Inpp5j – Phosphatidylinositol 4,5-bisphosphate 5-phosphatase A in Mus musculus

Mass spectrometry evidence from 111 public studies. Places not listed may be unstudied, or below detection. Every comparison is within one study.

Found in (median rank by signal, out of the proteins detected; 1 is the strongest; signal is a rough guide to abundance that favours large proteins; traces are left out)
blood myeloid cells	rank 890 of 6000 (1 study)
olfactory bulb	rank 1300 of 3600 (3 studies, 850 to 3300)
cerebellum	rank 2100 of 6300 (6 studies, 1800 to 3500)
thalamus	rank 2500 of 8800 (1 study)
cortex	rank 2300 of 6700 (1 study)
bone marrow inflammatory monocytes	rank 2300 of 6700 (1 study)
intestinal crypts	rank 1800 of 4100 (1 study)
cerebral cortex	rank 2600 of 6700 (8 studies, middle half 2300 to 3000)
nucleus accumbens	rank 2300 of 5400 (1 study)
spinal cord	rank 2300 of 5300 (2 studies, 2300 to 2400)
brain	rank 2500 of 5900 (27 studies, middle half 2200 to 3000)
prefrontal cortex	rank 2600 of 5600 (4 studies, 2200 to 3000)
cortical neurons	rank 3300 of 8600 (1 study)
heart left ventricle	rank 2600 of 5100 (1 study)
hippocampus	rank 2600 of 5200 (23 studies, middle half 2400 to 2800)
colon epithelial cells	rank 3100 of 7300 (2 studies, 2300 to 4000)
frontal cortex	rank 2500 of 4200 (1 study)
striatum	rank 3100 of 6100 (6 studies, 2400 to 4300)
primary neurons	rank 3900 of 9200 (1 study)
kidney	rank 4300 of 11000 (1 study)
colon epithelium (Mus musculus with Citrobacter rodentium)	rank 3300 of 6300 (1 study)
hypothalamus	rank 3500 of 7100 (3 studies, 2800 to 4700)
retina	rank 3600 of 7300 (1 study)
submandibular gland	rank 2700 of 3900 (1 study)
distal colon	rank 3400 of 6000 (1 study)
ML-1 cells	rank 3800 of 7100 (1 study)
colon	rank 4200 of 8200 (4 studies, 2800 to 4800)
proximal colon	rank 3600 of 5900 (1 study)
large intestine	rank 4100 of 7300 (1 study)
midbrain	rank 3400 of 5100 (1 study)
intestinal epithelial cells	rank 4300 of 7300 (1 study)
ileum	rank 4000 of 6100 (1 study)
spinal cord macrophages	rank 4700 of 8400 (1 study)
pancreas	rank 4500 of 7400 (2 studies, 4200 to 4800)
hippocampal neurons	rank 4800 of 8000 (1 study)
dorsal root ganglion	rank 5300 of 8800 (2 studies, 5200 to 5400)

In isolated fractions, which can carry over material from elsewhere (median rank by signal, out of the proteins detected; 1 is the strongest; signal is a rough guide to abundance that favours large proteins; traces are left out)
kidney, nuclear extract	rank 1500 of 7200 (1 study)
hippocampus, synaptosomes	rank 2000 of 8100 (1 study)
cerebral cortex, synaptoneurosomes	rank 2200 of 8600 (1 study)
hippocampus, cytosol	rank 2100 of 7800 (1 study)
cerebral cortex, synaptosomes	rank 2200 of 8100 (1 study)
cerebral cortex, cytosol	rank 2400 of 8200 (1 study)

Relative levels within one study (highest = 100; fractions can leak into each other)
brain 100, liver 44, kidney 43
brain 100, heart 58, kidney 54, large intestine 53, down to stomach 28
olfactory bulb 100, cerebellum 83, striatum 47, hippocampus 43, down to septum 35

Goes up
brain of C57BL/6J mice; 4 weeks vs 1 week of age: 2.7× (n=9)
NP-40 soluble fraction of left ventricles of 14-17 week old mice; Rbm20 P635L knock-in vs wild type: 1.4× (n=6)
NP-40 soluble fraction of left ventricles of 14-17 week old mice; Rbm20 R636Q knock-in vs wild type: 1.3× (n=6)
kidney of adult male C57Bl6 mice; 30% caloric restriction vs ad libitum feeding, both with vehicle: 2.2× (n=5)
kidney of C57BL/6J mice; 4 weeks vs 1 week of age: 2.5× (n=10)

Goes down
membrane fraction of bone marrow cells from INR leukemic mice cultured ex vivo; methyl beta-cyclodextrin (24 h) vs vehicle: 1.6× (n=3)
EpCAM+ colonic epithelial cells sorted from distal colon of C57BL/6 mice; wild-type C. rodentium-attached cells (6 dpi) vs uninfected: 3.9× (n=3)
EpCAM+ colonic epithelial cells sorted from distal colon of C57BL/6 mice; CRM12 C. rodentium-attached cells (6 dpi) vs uninfected: 4.3× (n=3)
distal colon of mice; treated vs untreated: 1.6× (n=8)
intestinal epithelial cells isolated from the colon of mice; wild-type Citrobacter rodentium infection vs uninfected: 1.5× (n=2)

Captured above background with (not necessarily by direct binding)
streptavidin pull-downs of TurboID-biotinylated proteins from hippocampus-cortex of adult C57BL/6J mice expressing TurboID in neurons after 5 days of biotin in drinking water; BIN1 isoform 1-TurboID vs cytosolic TurboID proximity labeling: 2.2× (n=9)

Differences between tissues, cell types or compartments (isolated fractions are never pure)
Mus musculus; isolated brain endothelial cells vs full brain tissue: quantified only in Full brain (n=4)
Mus musculus; cerebellum vs frontal cortex: 2× higher (n=8)
Mus musculus; dorsal spinal cord vs dorsal root ganglia: 1.8× higher (n=6)
Mus musculus; kidney vs brain: 2.3× lower (n=2)
Mus musculus; liver vs brain: 2.3× lower (n=2)

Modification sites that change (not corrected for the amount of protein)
S171 phosphorylation (P59644): mouse Ba/F3 pro-B cells expressing JAK2; JAK2 V617F vs wild-type JAK2, both untreated: 1.9× lower (n=4)
S171 phosphorylation (P59644): mouse Ba/F3 pro-B cells expressing JAK2; ruxolitinib and EPO vs EPO alone, wild-type JAK2: 1.7× lower (n=4)
S171 phosphorylation (P59644): cultured hippocampal neurons from mouse embryos (DIV21); high KCl (56 mM, 5 min) vs low KCl (5.6 mM, 5 min): 1.7× lower (n=4)
S266 phosphorylation (P59644): cultured hippocampal neurons from mouse embryos (DIV21); high KCl (56 mM, 5 min) vs low KCl (5.6 mM, 5 min): 1.6× lower (n=4)
S266 phosphorylation (P59644): quiescent primary lung fibroblasts from mice, grown to confluence in culture; 32 °C vs 37 °C, both in 350 mOsm/l medium: 1.5× lower (n=2)
S279 phosphorylation (P59644): ULK1/ULK2 double knockout mouse embryonic fibroblasts; HBSS starvation (1 h) vs fed DMEM, in ULK1-re-expressing cells: 1.8× higher (n=5)
S279 phosphorylation (P59644): mouse NMuMG mammary epithelial cells stably expressing the indicated construct; Fgfr2 lacking exon 18 overexpression vs GFP: 1.9× lower (n=4)
S279 phosphorylation (P59644): mouse NMuMG mammary epithelial cells stably expressing the indicated construct; Fgfr2 lacking exon 18 vs full-length Fgfr2: 1.7× lower (n=4)
S292 phosphorylation (P59644): mouse Ba/F3 pro-B cells expressing JAK2 V617F; MEK inhibitor vs DMSO: quantified only in DMSO (n=4)
S69 phosphorylation (P59644): cultured hippocampal neurons from mouse embryos (DIV21); high KCl (56 mM, 5 min) vs low KCl (5.6 mM, 5 min): 1.5× lower (n=4)
S872 phosphorylation (P59644): cultured hippocampal neurons from mouse embryos (DIV21); high KCl (56 mM, 5 min) vs low KCl (5.6 mM, 5 min): 2.1× lower (n=4)
S874 phosphorylation (P59644): cultured hippocampal neurons from mouse embryos (DIV21); high KCl (56 mM, 5 min) vs low KCl (5.6 mM, 5 min): 1.4× lower (n=4)
S911 phosphorylation (P59644): cultured hippocampal neurons from mouse embryos (DIV21); high KCl (56 mM, 5 min) vs low KCl (5.6 mM, 5 min): 2.3× higher (n=4)